**rRNA-processing protein UTP23 (UTP23), Saccharomyces cerevisiae**

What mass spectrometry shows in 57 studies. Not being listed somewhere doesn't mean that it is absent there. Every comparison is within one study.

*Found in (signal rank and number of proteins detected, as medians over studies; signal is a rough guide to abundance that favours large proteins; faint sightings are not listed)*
  cultured cells [rank 1600 of 3700 (44 studies, middle half 1300 to 2000)]

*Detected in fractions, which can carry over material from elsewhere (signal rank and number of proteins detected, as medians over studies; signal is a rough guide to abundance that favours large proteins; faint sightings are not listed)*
  cultured cells, chromatin [rank 880 of 4300 (2 studies, 540 to 1200)]
  cultured cells, nucleus [rank 830 of 3400 (1 study)]
  cultured cells, carbonate-washed membranes [rank 810 of 2900 (1 study)]
  cultured cells, insoluble fraction [rank 850 of 3200 (1 study)]
  cultured cells, 78,000 g pellet [rank 830 of 2800 (1 study)]

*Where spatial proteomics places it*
  mitochondrion [yeast cells]

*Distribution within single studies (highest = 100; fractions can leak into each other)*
  fractions of cultured cells: carbonate-washed membranes 100, crude membranes 66, whole 45, ER membranes, Rtn1 immunoisolation 33
  fractions of cultured cells: 78,000 g pellet 100, 24,000 g pellet 83, 1,000 g pellet 81, 12,000 g pellet 74, down to cytosol 31

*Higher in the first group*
  2 h recovery vs YPE growth, wild type — Saccharomyces cerevisiae cells — 2.1x (n=3)

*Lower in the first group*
  tunicamycin (4 h) vs untreated — wild-type Saccharomyces cerevisiae cells grown in SCD medium — 2x (n=4)
  tunicamycin (4 h) vs untreated, in rpn4 deletion cells — wild-type Saccharomyces cerevisiae cells grown in SCD medium — 2.3x (n=4)
  Zeocin vs untreated, in wild-type cells — chromatin fraction of alpha-factor G1-arrested Saccharomyces cerevisiae cells — 2.1x (n=3)
  37 °C for 60 min vs 25 °C, Hsf1-depleted Msn2/4-deleted cells — Saccharomyces cerevisiae cells — 1.8x (n=3)
  Hsf1 depletion with Msn2/Msn4 deletion vs wild type, at 37 °C for 60 min — Saccharomyces cerevisiae cells — 2x (n=3)
  42 °C for 30 min vs 25 °C, Hsf1-depleted Msn2/4-deleted cells — Saccharomyces cerevisiae anchor-away strain cells — 1.6x (n=3)
  Hsf1 depletion with Msn2/Msn4 deletion vs control strain, at 42 °C for 30 min — Saccharomyces cerevisiae anchor-away strain cells — 1.6x (n=3)
  desiccated and rehydrated soluble fraction vs total lysate — clarified lysate of Saccharomyces cerevisiae BY4742 cells from log-phase culture — 1.6x (n=3)
  8 mM DTT (2 h) vs untreated — whole-cell homogenate of Saccharomyces cerevisiae (strain SSY122) cells grown in SCD medium — 1.8x (n=3)
  2 ug/ml tunicamycin (3 h) vs untreated — whole-cell homogenate of Saccharomyces cerevisiae (strain SSY122) cells grown in SCD medium — 1.8x (n=3)

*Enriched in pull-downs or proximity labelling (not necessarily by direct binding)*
  eIF2A-TAP pull-down vs total lysate input — Saccharomyces cerevisiae eIF2A-TAP strain with catalytic-dead Xrn1 (D206A), grown in YPGlu medium — 9.2x (n=6)
  Prp43-TAP pull-down vs untagged control pull-down — TAP pull-downs from Saccharomyces cerevisiae BY4741 cells grown in YPD — 20x (n=4)
  Pwp2-GFP pull-down vs GFP alone, both with empty vector — GFP-Trap pull-downs from baker's yeast cells — 2x (n=4)
  FLAG-tagged Jlp2 pull-down vs HA-tagged Jlp2 control — anti-FLAG pull-downs from Saccharomyces cerevisiae cells — 7.5x (n=4)
  TurboID-V5-Rts3 vs TurboID-V5-Envy — streptavidin pull-downs from biotin-labelled Saccharomyces cerevisiae cells treated with rapamycin (200 ng/ml, 30 min) — 2.4x (n=3)

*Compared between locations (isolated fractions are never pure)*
  pellet vs supernatant fraction, unstressed — high-speed sedimentation fractions of cross-linked lysate of Saccharomyces cerevisiae cells expressing Myc-tagged Tpk3 — quantified only in pellet unstressed (n=3)

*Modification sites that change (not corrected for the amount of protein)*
  S186 phosphorylation (Q12339): nocodazole mitotic arrest (90 min) vs early S-phase (30 min) after release from G1 — W303 Saccharomyces cerevisiae cells synchronized in G1 with alpha factor and released — 1.5x lower (n=3)
  S186 phosphorylation (Q12339): nitrogen starvation vs exponential growth, wild type — Saccharomyces cerevisiae wild-type cells grown in synthetic dextrose complete medium — 1.6x higher (n=6)
  S215 phosphorylation (Q12339): 8 days of starvation vs exponential growth, both untreated — Saccharomyces cerevisiae cells grown in SD medium — quantified only in day 8 untreated (n=3)
  S215 phosphorylation (Q12339): starvation vs exponential growth — Saccharomyces cerevisiae BY4741 cells — 5.5x higher (n=2)
  S217 phosphorylation (Q12339): nitrogen starvation vs exponential growth, wild type — Saccharomyces cerevisiae wild-type cells grown in synthetic dextrose complete medium — 1.7x higher (n=6)